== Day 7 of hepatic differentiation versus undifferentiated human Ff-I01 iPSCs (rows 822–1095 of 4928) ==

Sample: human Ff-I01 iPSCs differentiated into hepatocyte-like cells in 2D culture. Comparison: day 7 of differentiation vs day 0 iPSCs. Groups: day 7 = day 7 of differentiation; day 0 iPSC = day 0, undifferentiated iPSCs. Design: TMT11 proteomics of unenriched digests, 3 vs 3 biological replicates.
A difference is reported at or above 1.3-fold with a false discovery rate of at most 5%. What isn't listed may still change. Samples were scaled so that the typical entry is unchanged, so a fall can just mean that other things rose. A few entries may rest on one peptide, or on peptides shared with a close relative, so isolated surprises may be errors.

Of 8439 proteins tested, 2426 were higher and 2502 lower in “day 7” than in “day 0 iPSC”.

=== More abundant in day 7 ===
Gene	Protein name	Factor	Same direction in	q
TDG	G/T mismatch-specific thymine DNA glycosylase	3.5×	3/3	0.002
ZNF800	Zinc finger protein 800	3.5×	2/2	0.02
SPTY2D1	Protein SPT2 homolog	3.5×	3/3	0.001
FRS2	Fibroblast growth factor receptor substrate 2	3.5×	3/3	0.0006
NAT14	Probable N-acetyltransferase 14	3.5×	3/3	0.0004
SEC61B	Protein transport protein Sec61 subunit beta	3.5×	3/3	0.0004
CAMK2D	Calcium/calmodulin-dependent protein kinase type II subunit delta	3.5×	3/3	0.001
VAPA	Vesicle-associated membrane protein-associated protein A	3.5×	3/3	0.0004
ELOVL4	Very long chain fatty acid elongase 4	3.5×	3/3	0.003
THEM6	Protein THEM6	3.5×	3/3	0.001
SIL1	Nucleotide exchange factor SIL1	3.5×	3/3	0.0003
SPCS2	Signal peptidase complex subunit 2	3.5×	3/3	0.0005
B4GALT1	Beta-1,4-galactosyltransferase 1	3.4×	3/3	0.0008
PRUNE2	Protein prune homolog 2	3.4×	2/2	0.008
EMC2	ER membrane protein complex subunit 2	3.4×	3/3	0.0003
NDUFAF8	NADH dehydrogenase [ubiquinone] 1 alpha subcomplex assembly factor 8	3.4×	3/3	0.002
SLC25A20	Mitochondrial carnitine/acylcarnitine carrier protein	3.4×	3/3	0.0005
TEX264	Testis-expressed protein 264	3.4×	3/3	0.0004
SPNS1	Protein spinster homolog 1	3.4×	3/3	0.0005
FLRT3	Leucine-rich repeat transmembrane protein FLRT3	3.4×	3/3	0.001
SPINT1	Kunitz-type protease inhibitor 1	3.4×	3/3	0.0003
SDF2	Stromal cell-derived factor 2	3.4×	3/3	0.0005
ENPP4	Bis(5'-adenosyl)-triphosphatase ENPP4	3.4×	3/3	0.002
ERN1	Serine/threonine-protein kinase/endoribonuclease IRE1	3.4×	3/3	0.003
EMC10	ER membrane protein complex subunit 10	3.4×	3/3	0.0005
RHOB	Rho-related GTP-binding protein RhoB	3.4×	3/3	0.001
BBC3	Bcl-2-binding component 3, isoforms 1/2	3.4×	3/3	0.001
SERAC1	Protein SERAC1	3.4×	3/3	0.001
CDK2AP1	Cyclin-dependent kinase 2-associated protein 1	3.4×	3/3	0.003
SETD7	Histone-lysine N-methyltransferase SETD7	3.4×	3/3	0.0009
FNDC3B	Fibronectin type III domain-containing protein 3B	3.4×	3/3	0.0003
TSPAN14	Tetraspanin-14	3.4×	3/3	0.0004
CCN1	CCN family member 1	3.4×	3/3	0.007
TAGLN2	Transgelin-2	3.4×	3/3	0.0006
HSD17B12	Very-long-chain 3-oxoacyl-CoA reductase	3.4×	3/3	0.0007
GRAMD1A	Protein Aster-A	3.4×	3/3	0.0005
TCIRG1	V-type proton ATPase 116 kDa subunit a 3	3.4×	3/3	0.0004
CRELD2	Protein disulfide isomerase CRELD2	3.4×	3/3	0.0003
GAS2L1	GAS2-like protein 1	3.4×	3/3	0.004
ZBTB17	Zinc finger and BTB domain-containing protein 17	3.3×	2/2	0.01
TMEM120B	Transmembrane protein 120B	3.3×	3/3	0.001
EMC1	ER membrane protein complex subunit 1	3.3×	3/3	0.0004
B3GAT3	Galactosylgalactosylxylosylprotein 3-beta-glucuronosyltransferase 3	3.3×	3/3	0.001
DHCR7	7-dehydrocholesterol reductase	3.3×	3/3	0.0004
ERBB4	Receptor tyrosine-protein kinase erbB-4	3.3×	3/3	0.003
SSR4	Translocon-associated protein subunit delta	3.3×	3/3	0.0007
AMOT	Angiomotin	3.3×	3/3	0.002
FYN	Tyrosine-protein kinase Fyn	3.3×	3/3	0.0005
HNF4A	Hepatocyte nuclear factor 4-alpha	3.3×	3/3	0.003
EDEM3	ER degradation-enhancing alpha-mannosidase-like protein 3	3.3×	3/3	0.0005
E2F3	Transcription factor E2F3	3.3×	3/3	0.001
NOL3	Nucleolar protein 3	3.3×	3/3	0.001
SFT2D2	Vesicle transport protein SFT2B	3.3×	2/2	0.007
ACOX1	Peroxisomal acyl-coenzyme A oxidase 1	3.3×	3/3	0.0004
LMCD1	LIM and cysteine-rich domains protein 1	3.3×	3/3	0.0008
PITX2	Pituitary homeobox 2	3.3×	3/3	0.002
TMX3	Protein disulfide-isomerase TMX3	3.3×	3/3	0.001
ARL8A	ADP-ribosylation factor-like protein 8A	3.3×	3/3	0.0004
ZIC3	Zinc finger protein ZIC 3	3.3×	2/2	0.04
PCGF5	Polycomb group RING finger protein 5	3.3×	2/2	0.009
C1QTNF6	Complement C1q tumor necrosis factor-related protein 6	3.3×	3/3	0.005
TOR1AIP2	Torsin-1A-interacting protein 2	3.3×	3/3	0.0007
CTSB	Cathepsin B	3.3×	3/3	0.001
MBD1	Methyl-CpG-binding domain protein 1	3.3×	3/3	0.0006
SULF2	Extracellular sulfatase Sulf-2	3.3×	3/3	0.005
DENND2B	DENN domain-containing protein 2B	3.3×	3/3	0.0005
C6orf89	Bombesin receptor-activated protein C6orf89	3.3×	3/3	0.0007
ZBTB7B	Zinc finger and BTB domain-containing protein 7B	3.3×	3/3	0.007
ERLIN2	Erlin-2	3.3×	3/3	0.0003
MPDU1	Mannose-P-dolichol utilization defect 1 protein	3.2×	3/3	0.0008
GNA13	Guanine nucleotide-binding protein subunit alpha-13	3.2×	3/3	0.0003
JUP	Junction plakoglobin	3.2×	3/3	0.0004
NRG1	Pro-neuregulin-1, membrane-bound isoform	3.2×	2/2	0.02
HACD3	Very-long-chain (3R)-3-hydroxyacyl-CoA dehydratase 3	3.2×	3/3	0.0008
PNMA8B	Paraneoplastic antigen-like protein 8B	3.2×	3/3	0.004
RBMXL1	RNA binding motif protein, X-linked-like-1	3.2×	3/3	0.0004
AUP1	Lipid droplet-regulating VLDL assembly factor AUP1	3.2×	3/3	0.0006
F11R	Junctional adhesion molecule A	3.2×	3/3	0.0003
HGSNAT	Heparan-alpha-glucosaminide N-acetyltransferase	3.2×	3/3	0.002
CLK1	Dual specificity protein kinase CLK1	3.2×	3/3	0.003
SEC61A1	Protein transport protein Sec61 subunit alpha isoform 1	3.2×	3/3	0.0005
CLK4	Dual specificity protein kinase CLK4	3.2×	3/3	0.003
TMED10	Transmembrane emp24 domain-containing protein 10	3.2×	3/3	0.0004
MAP9	Microtubule-associated protein 9	3.2×	2/2	0.003
STX12	Syntaxin-12	3.2×	3/3	0.0004
C2CD2L	Phospholipid transfer protein C2CD2L	3.2×	3/3	0.01
MERTK	Receptor protein-tyrosine kinase	3.2×	3/3	0.0008
MLEC	Malectin	3.2×	3/3	0.0004
CDS2	Phosphatidate cytidylyltransferase 2	3.2×	3/3	0.001
CTSL	Procathepsin L	3.2×	3/3	0.0005
ARL8B	ADP-ribosylation factor-like protein 8B	3.2×	3/3	0.0005
P2RX4	P2X purinoceptor	3.2×	3/3	0.002
ERICH5	Glutamate-rich protein 5	3.2×	3/3	0.003
SAMD8	Sphingomyelin synthase-related protein 1	3.2×	3/3	0.005
GPRC5C	G-protein coupled receptor family C group 5 member C	3.2×	3/3	0.003
MFSD9	Major facilitator superfamily domain-containing protein 9	3.2×	2/2	0.01
FAM241B	Protein FAM241B	3.2×	3/3	0.0008
H1-5	Histone H1.5	3.2×	3/3	0.001
LRRC3	Leucine-rich repeat-containing protein 3	3.2×	3/3	0.02
PTDSS1	Phosphatidylserine synthase 1	3.2×	3/3	0.0005
DNAJC6	Auxilin	3.2×	3/3	0.001
ANO10	Anoctamin-10	3.2×	3/3	0.0006
LRATD2	Protein LRATD2	3.2×	3/3	0.0005
ABCD4	Lysosomal cobalamin transporter ABCD4	3.2×	3/3	0.0005
ELMOD2	ELMO domain-containing protein 2	3.2×	3/3	0.001
RRP9	U3 small nucleolar RNA-interacting protein 2	3.2×	3/3	0.0004
HM13	Signal peptide peptidase	3.1×	3/3	0.0006
ZDHHC6	Palmitoyltransferase ZDHHC6	3.1×	2/2	0.005
FUT8	Alpha-(1,6)-fucosyltransferase	3.1×	3/3	0.0007
DDRGK1	DDRGK domain-containing protein 1	3.1×	3/3	0.0009
SLC26A11	Sodium-independent sulfate anion transporter	3.1×	3/3	0.002
RNF170	E3 ubiquitin-protein ligase RNF170	3.1×	3/3	0.0007
SURF4	Surfeit locus protein 4	3.1×	3/3	0.001
DSG2	Desmoglein-2	3.1×	3/3	0.0003
SDC4	Syndecan-4	3.1×	3/3	0.004
DACT2	Dapper homolog 2	3.1×	3/3	0.01
RBM4B	RNA-binding protein 4B	3.1×	2/2	0.02
EFNA5	Ephrin-A5	3.1×	3/3	0.02
SLC25A44	Solute carrier family 25 member 44	3.1×	3/3	0.001
SPRING1	SREBP regulating gene protein	3.1×	2/2	0.008
CERS2	Ceramide synthase 2	3.1×	3/3	0.0008
HSPA5	Endoplasmic reticulum chaperone BiP	3.1×	3/3	0.0004
ABCB6	ATP-binding cassette sub-family B member 6	3.1×	3/3	0.001
GNG10	Guanine nucleotide-binding protein G(I)/G(S)/G(O) subunit gamma-10	3.1×	3/3	0.0005
LMF2	Lipase maturation factor 2	3.1×	3/3	0.0006
CTDSP1	Carboxy-terminal domain RNA polymerase II polypeptide A small phosphatase 1	3.1×	3/3	0.001
ERLEC1	Endoplasmic reticulum lectin 1	3.1×	3/3	0.0003
ERO1A	ERO1-like protein alpha	3.1×	3/3	0.0005
VMA22	Vacuolar ATPase assembly protein VMA22	3.1×	3/3	0.0005
EOGT	EGF domain-specific O-linked N-acetylglucosamine transferase	3.1×	3/3	0.0005
NAV2	Neuron navigator 2	3.1×	3/3	0.02
AMOTL2	Angiomotin-like protein 2	3.1×	3/3	0.002
SLC27A3	Long-chain fatty acid transport protein 3	3.1×	3/3	0.003
PPFIBP2	Liprin-beta-2	3.1×	3/3	0.0009
SLC2A8	Solute carrier family 2, facilitated glucose transporter member 8	3.1×	3/3	0.001
LLGL2	Lethal(2) giant larvae protein homolog 2	3.1×	3/3	0.0007
PHACTR2	Phosphatase and actin regulator	3.1×	3/3	0.004

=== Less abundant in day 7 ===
Gene	Protein name	Factor	Same direction in	q
NAP1L1	Nucleosome assembly protein 1-like 1	3×	3/3	0.0004
SRM	Spermidine synthase	3×	3/3	0.0003
GSTM1	Glutathione S-transferase Mu 1	3×	3/3	0.0008
FAM83D	Protein FAM83D	3×	3/3	0.0009
CASP3	Caspase-3	3×	3/3	0.0003
RCHY1	RING finger and CHY zinc finger domain-containing protein 1	3×	3/3	0.0008
GNPDA1	Glucosamine-6-phosphate deaminase 1	3×	3/3	0.002
MCM7	DNA replication licensing factor MCM7	3×	3/3	0.0004
IDE	Insulin-degrading enzyme	3×	3/3	0.0005
DPYSL4	Dihydropyrimidinase-related protein 4	3×	3/3	0.001
SPATS2L	SPATS2-like protein	3×	3/3	0.0009
DDX19B	ATP-dependent RNA helicase DDX19B	3×	3/3	0.004
IPO11	Importin-11	3×	3/3	0.0005
CKS1B	Cyclin-dependent kinases regulatory subunit	3×	3/3	0.003
EEF1AKMT2	EEF1A lysine methyltransferase 2	3×	2/2	0.05
NUDC	Nuclear migration protein nudC	3×	3/3	0.0003
TSN	Translin	3×	3/3	0.0003
BLMH	Bleomycin hydrolase	3×	3/3	0.004
MACF1	Microtubule actin crosslinking factor 1	3×	3/3	0.0008
LCP1	Plastin-2	3×	3/3	0.0008
PUS7	Pseudouridylate synthase 7 homolog	3×	3/3	0.0003
TOM1L1	TOM1-like protein 1	3×	3/3	0.0008
GSTA4	Glutathione S-transferase A4	3×	3/3	0.001
FAM219B	Protein FAM219B	3×	3/3	0.004
KIAA0930	Uncharacterized protein KIAA0930	3×	3/3	0.001
WDCP	WD repeat and coiled-coil-containing protein	3×	3/3	0.002
CLNS1A	Methylosome subunit pICln	3×	3/3	0.0005
PPP2CA	Serine/threonine-protein phosphatase 2A catalytic subunit alpha isoform	3×	3/3	0.0007
RNASEH2A	Ribonuclease H2 subunit A	3×	3/3	0.0005
SEPW1	Selenoprotein W	2.9×	2/2	0.009
RAD54B	DNA repair and recombination protein RAD54B	2.9×	3/3	0.002
RIDA	2-iminobutanoate/2-iminopropanoate deaminase	2.9×	3/3	0.0006
EHD4	EH domain-containing protein 4	2.9×	3/3	0.0006
SNCA	Alpha-synuclein	2.9×	3/3	0.003
DENND1A	DENN domain-containing protein 1A	2.9×	3/3	0.0007
TXLNG	Gamma-taxilin	2.9×	3/3	0.0004
ACBD6	Acyl-CoA-binding domain-containing protein 6	2.9×	3/3	0.0004
GDI2	Rab GDP dissociation inhibitor beta	2.9×	3/3	0.0005
PEPD	Xaa-Pro dipeptidase	2.9×	3/3	0.0004
EIF1B	Eukaryotic translation initiation factor 1b	2.9×	3/3	0.0009
PITPNA	Phosphatidylinositol transfer protein alpha isoform	2.9×	3/3	0.0009
UBE2S	Ubiquitin-conjugating enzyme E2 S	2.9×	3/3	0.0004
RWDD4	RWD domain-containing protein 4	2.9×	3/3	0.0005
PEAK1	Inactive tyrosine-protein kinase PEAK1	2.9×	3/3	0.004
PANK4	4'-phosphopantetheine phosphatase	2.9×	3/3	0.001
ATXN7L3B	Ataxin-7-like protein 3B	2.9×	3/3	0.0005
IVNS1ABP	Influenza virus NS1A-binding protein	2.9×	3/3	0.001
ELP2	Elongator complex protein 2	2.9×	3/3	0.0005
SNX1	Sorting nexin-1	2.9×	3/3	0.0004
EIF3K	Eukaryotic translation initiation factor 3 subunit K	2.9×	3/3	0.0005
MPI	Mannose-6-phosphate isomerase	2.9×	3/3	0.001
MCM3	DNA replication licensing factor MCM3	2.9×	3/3	0.0004
TTI1	TELO2-interacting protein 1 homolog	2.9×	3/3	0.002
SHF	Src homology 2 domain containing F	2.9×	3/3	0.004
BIRC6	Dual E2 ubiquitin-conjugating enzyme/E3 ubiquitin-protein ligase BIRC6	2.9×	3/3	0.0005
TTC38	Tetratricopeptide repeat protein 38	2.9×	3/3	0.0005
ADAL	Adenosine deaminase-like protein	2.9×	2/2	0.01
BCHE	Cholinesterase	2.9×	2/2	0.03
MYO5A	Unconventional myosin-Va	2.9×	3/3	0.002
FKBP1A	Peptidyl-prolyl cis-trans isomerase FKBP1A	2.9×	3/3	0.0007
FOCAD	Focadhesin	2.9×	3/3	0.001
BZW2	Basic leucine zipper and W2 domain-containing protein 2	2.9×	3/3	0.0004
RPS26	Small ribosomal subunit protein eS26	2.9×	3/3	0.001
RANBP1	Ran-specific GTPase-activating protein	2.9×	3/3	0.0004
XPO7	Exportin-7	2.9×	3/3	0.0004
QTRT2	Queuine tRNA-ribosyltransferase accessory subunit 2	2.9×	3/3	0.0005
BBLN	Bublin coiled-coil protein	2.9×	3/3	0.004
RBKS	Ribokinase	2.9×	3/3	0.004
UFC1	Ubiquitin-fold modifier-conjugating enzyme 1	2.9×	3/3	0.0006
WBP2	WW domain-binding protein 2	2.9×	2/2	0.01
PRIM1	DNA primase small subunit	2.9×	3/3	0.002
NMRAL1	NmrA-like family domain-containing protein 1	2.9×	3/3	0.0006
PRUNE1	Exopolyphosphatase PRUNE1	2.9×	3/3	0.0007
ATOX1	Copper transport protein ATOX1	2.9×	3/3	0.003
NME1-NME2	Nucleoside diphosphate kinase	2.9×	3/3	0.001
MCM5	DNA replication licensing factor MCM5	2.9×	3/3	0.0005
NAA50	N-alpha-acetyltransferase 50	2.9×	3/3	0.0004
PARP14	Protein mono-ADP-ribosyltransferase PARP14	2.9×	3/3	0.002
MASTL	Serine/threonine-protein kinase greatwall	2.9×	3/3	0.001
APEH	Acylamino-acid-releasing enzyme	2.9×	3/3	0.005
GPCPD1	Glycerophosphocholine phosphodiesterase GPCPD1	2.9×	3/3	0.002
DDT	D-dopachrome decarboxylase	2.9×	3/3	0.006
RABEPK	Rab9 effector protein with kelch motifs	2.9×	3/3	0.0009
UBE2O	(E3-independent) E2 ubiquitin-conjugating enzyme	2.9×	3/3	0.0004
PSMG2	Proteasome assembly chaperone 2	2.9×	3/3	0.001
PLCB3	1-phosphatidylinositol 4,5-bisphosphate phosphodiesterase beta-3	2.9×	3/3	0.0004
PFKP	ATP-dependent 6-phosphofructokinase, platelet type	2.8×	3/3	0.0008
CPVL	Probable serine carboxypeptidase CPVL	2.8×	3/3	0.002
PBDC1	Protein PBDC1	2.8×	3/3	0.0003
RCC2	Protein RCC2	2.8×	3/3	0.0006
TTC12	Tetratricopeptide repeat protein 12	2.8×	3/3	0.003
NCAM1	Neural cell adhesion molecule 1	2.8×	3/3	0.007
ENOPH1	Enolase-phosphatase E1	2.8×	3/3	0.0009
GTPBP1	GTP-binding protein 1	2.8×	3/3	0.0004
NAB1	NGFI-A-binding protein 1	2.8×	3/3	0.008
TXNL4A	Thioredoxin-like protein 4A	2.8×	3/3	0.003
CBFA2T2	Protein CBFA2T2	2.8×	2/2	0.008
TXNDC17	Thioredoxin domain-containing protein 17	2.8×	3/3	0.0004
FOXP1	Forkhead box protein P1	2.8×	2/2	0.05
GINS3	DNA replication complex GINS protein PSF3	2.8×	3/3	0.0007
NAA25	N-alpha-acetyltransferase 25, NatB auxiliary subunit	2.8×	3/3	0.0005
RPL27	Large ribosomal subunit protein eL27	2.8×	3/3	0.008
HMMR	Hyaluronan mediated motility receptor	2.8×	3/3	0.0005
PDK1	[Pyruvate dehydrogenase (acetyl-transferring)] kinase isozyme 1, mitochondrial	2.8×	3/3	0.0007
CCBL1	Kynurenine--oxoglutarate transaminase 1	2.8×	3/3	0.0008
CDH1	Cadherin-1	2.8×	3/3	0.007
ADH5	Alcohol dehydrogenase class-3	2.8×	3/3	0.0006
IRF2BPL	Probable E3 ubiquitin-protein ligase IRF2BPL	2.8×	3/3	0.0004
MYO5B	Unconventional myosin-Vb	2.8×	3/3	0.006
MAT2A	S-adenosylmethionine synthase isoform type-2	2.8×	3/3	0.0003
USP25	Ubiquitin carboxyl-terminal hydrolase 25	2.8×	3/3	0.001
ECE2	Endothelin-converting enzyme 2	2.8×	2/2	0.01
GCA	Grancalcin	2.8×	3/3	0.0008
CACYBP	Calcyclin-binding protein	2.8×	3/3	0.0004
EHBP1	EH domain-binding protein 1	2.8×	3/3	0.002
PJA2	E3 ubiquitin-protein ligase Praja-2	2.8×	3/3	0.001
RIC8B	Synembryn-B	2.8×	3/3	0.001
ASNS	Asparagine synthetase [glutamine-hydrolyzing]	2.8×	3/3	0.0007
SPC25	Kinetochore protein Spc25	2.8×	3/3	0.0006
DYNC1LI1	Cytoplasmic dynein 1 light intermediate chain 1	2.8×	3/3	0.0004
IFT27	Intraflagellar transport protein 27 homolog	2.8×	3/3	0.0004
GLTP	Glycolipid transfer protein	2.8×	3/3	0.002
GMPR2	GMP reductase	2.8×	3/3	0.0006
CARMIL1	F-actin-uncapping protein LRRC16A	2.8×	3/3	0.0005
OTUB1	Ubiquitin thioesterase OTUB1	2.8×	3/3	0.0005
KIAA1143	Uncharacterized protein KIAA1143	2.8×	3/3	0.0008
DICER1	Endoribonuclease Dicer	2.8×	3/3	0.0005
DPH5	Diphthine methyl ester synthase	2.8×	3/3	0.0006
PRPSAP1	Phosphoribosyl pyrophosphate synthase-associated protein 1	2.8×	3/3	0.0005
NUDT3	Diphosphoinositol polyphosphate phosphohydrolase 1	2.8×	3/3	0.001
JMJD8	JmjC domain-containing protein 8	2.8×	3/3	0.001
RABL6	Rab-like protein 6	2.8×	3/3	0.0008
TUBB8	Tubulin beta-8 chain	2.8×	3/3	0.002
PCM1	Pericentriolar material 1 protein	2.8×	3/3	0.0005
ARMC9	LisH domain-containing protein ARMC9	2.8×	3/3	0.0005
FHL2	Four and a half LIM domains protein 2	2.8×	3/3	0.001
PFN2	Profilin	2.8×	3/3	0.0004